## Rattus norvegicus Rpl15 (Large ribosomal subunit protein eL15)

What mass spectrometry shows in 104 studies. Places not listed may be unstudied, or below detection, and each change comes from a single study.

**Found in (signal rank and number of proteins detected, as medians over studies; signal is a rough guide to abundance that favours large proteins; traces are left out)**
* RCS cells: rank 38 of 3400 (1 study)
* heart primordium: rank 120 of 7200 (1 study)
* submandibular gland: rank 110 of 4700 (1 study)
* spermatids: rank 120 of 4200 (1 study)
* cultured neuronal cells: rank 140 of 6300 (1 study)
* spermatocytes: rank 130 of 4300 (1 study)
* oligodendrocyte precursor cells: rank 110 of 3400 (1 study)
* primitive heart tube: rank 170 of 7100 (1 study)
* thymus: rank 140 of 3800 (1 study)
* glomerulus: rank 240 of 6200 (1 study)
* Sertoli cells: rank 210 of 4400 (1 study)
* kidney tubules: rank 270 of 5900 (1 study)
* INS-1 cells: rank 260 of 5000 (1 study)
* blood: rank 140 of 1400 (1 study)
* INS-1 832/13 cells: rank 240 of 3200 (1 study)
* primary hepatocytes: rank 200 of 2200 (1 study)
* lung: rank 320 of 5100 (3 studies, 230 to 390)
* ovary: rank 220 of 2400 (1 study)
* periodontal ligament: rank 110 of 600 (1 study)
* bone marrow mesenchymal stromal cells: rank 480 of 7300 (1 study)
* cardiac fibroblasts: rank 300 of 2800 (1 study)
* cerebral cortex: rank 370 of 3900 (1 study)
* skeletal muscle: rank 300 of 2600 (2 studies, 220 to 380)
* cardiomyocyte-neuron co-culture: rank 310 of 2500 (1 study)
* testis: rank 370 of 3000 (4 studies, 140 to 400)
* cortical neurons: rank 470 of 4700 (1 study)
* PC12 cells: rank 410 of 3600 (3 studies, 260 to 530)
* prostate: rank 480 of 3900 (1 study)
* spleen: rank 400 of 2600 (1 study)
* C6 cells: rank 260 of 1100 (2 studies, 160 to 360)
* liver: rank 470 of 3300 (12 studies, middle half 330 to 580)
* NR8383 cells: rank 500 of 3700 (2 studies, 170 to 820)
* kidney: rank 550 of 4000 (6 studies, 250 to 950)
* atrial cardiomyocytes: rank 620 of 4400 (1 study)
* astrocytes: rank 460 of 2200 (2 studies, 340 to 570)
* INS-1E cells: rank 770 of 6300 (2 studies, 240 to 1300)
* left ventricle: rank 760 of 5400 (1 study)
* biotube graft: rank 410 of 1600 (1 study)
* left atrium: rank 800 of 5600 (1 study)
* right atrium: rank 860 of 5700 (1 study)
* nucleus accumbens: rank 930 of 5900 (2 studies, 760 to 1100)
* cardiomyocytes: rank 730 of 3500 (4 studies, 310 to 960)
* right ventricle: rank 700 of 3200 (2 studies, 620 to 790)
* muscle: rank 480 of 1400 (1 study)
* tibialis anterior muscle: rank 330 of 640 (1 study)
* brain: rank 760 of 3000 (8 studies, middle half 630 to 860)
* neocortex: rank 810 of 3300 (1 study)
* heart: rank 650 of 2100 (14 studies, middle half 540 to 1100)
* colon: rank 740 of 1800 (1 study)
* medial amygdala: rank 1200 of 4500 (1 study)
* hippocampus: rank 1300 of 4800 (7 studies, 680 to 1800)
* ependymal cells: rank 640 of 1100 (1 study)
* spinal cord: rank 1400 of 5500 (4 studies, 670 to 2700)
* heart ventricle: rank 890 of 2100 (1 study)
* frontal cortex: rank 1500 of 5800 (2 studies, 1400 to 1600)
* medial prefrontal cortex: rank 1300 of 4500 (1 study)
* heart left ventricle: rank 1200 of 3400 (3 studies, 870 to 1300)
* lateral septum: rank 1300 of 3800 (1 study)
* NR8383 macrophages: rank 810 of 1300 (1 study)
* bronchoalveolar lavage fluid: rank 750 of 1100 (1 study)
* neurointermediate lobe of pituitary: rank 1900 of 7400 (2 studies, 1800 to 2000)
* cochlea: rank 1000 of 2000 (1 study)
* spinal dorsal horn: rank 990 of 1700 (1 study)
* trigeminal ganglion: rank 1900 of 4800 (1 study)

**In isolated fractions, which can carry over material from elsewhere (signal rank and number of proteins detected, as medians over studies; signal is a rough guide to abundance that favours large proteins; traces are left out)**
* INS-1E cells, nucleus: rank 170 of 9300 (1 study)
* L6 myoblasts, membranes: rank 160 of 6200 (1 study)
* INS-1E cells, membranes: rank 200 of 9300 (1 study)
* liver, microsomes: rank 270 of 5400 (1 study)
* spermatids, manchette: rank 160 of 1700 (1 study)
* forebrain, nucleus: rank 160 of 850 (1 study)
* BxPC-3 cells, extracellular vesicles (Homo sapiens with Rattus norvegicus): rank 210 of 960 (1 study)
* INS-1E cells, cytoplasm: rank 620 of 6800 (1 study)
* brain, synaptic vesicles: rank 500 of 3200 (1 study)
* PC12 cells, culture medium: rank 480 of 1900 (1 study)
* cultured neuronal cells, culture medium: rank 750 of 2900 (1 study)
* frontal cortex, synaptosomes: rank 2000 of 6700 (1 study)

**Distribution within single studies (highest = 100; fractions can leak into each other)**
* liver 100, testis 89, kidney 70, brain 49
* fractions of INS-1E cells: nucleus 100, membranes 52, whole 39, cytoplasm 24

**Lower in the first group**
* 3 days of differentiation vs undifferentiated myoblasts, in membrane-enriched fraction of rat L6 myoblast cell line differentiated into myotubes: 1.6x (n=3)
* 7-day myotubes vs undifferentiated myoblasts, in membrane-enriched fraction of rat L6 myoblast cell line differentiated into myotubes: 1.7x (n=3)

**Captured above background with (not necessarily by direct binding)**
* PDE3A1-mCherry pull-down vs mCherry alone, in RFP-Trap pull-downs from neonatal rat ventricular myocytes: 4.3x (n=3)
* PDE3A2-mCherry pull-down vs mCherry alone, in RFP-Trap pull-downs from neonatal rat ventricular myocytes: 2.9x (n=3)

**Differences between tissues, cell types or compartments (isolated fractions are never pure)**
* synaptic vesicle fraction vs synaptosome fraction, in Rattus norvegicus brain: 6.9x higher (n=3)
* brain vs liver, in Rattus norvegicus: 1.9x lower (n=3)
* cytoplasm vs total lysate, in Rattus norvegicus INS-1E cells: 2.6x lower (n=3)
* nucleus vs total lysate, in Rattus norvegicus INS-1E cells: 2.5x higher (n=3)
* kidney vs liver, in Rattus norvegicus: 1.5x lower (n=3)
* lung vs kidney, in Rattus norvegicus: 1.5x lower (n=4)
* skeletal muscle vs liver, both fresh frozen, in Rattus norvegicus: 2.8x lower (n=4)
* skeletal muscle vs heart, in Rattus norvegicus: 2.1x higher (n=8, technical repeats)
* testis vs liver, both fresh frozen, in Rattus norvegicus: 1.8x lower (n=4)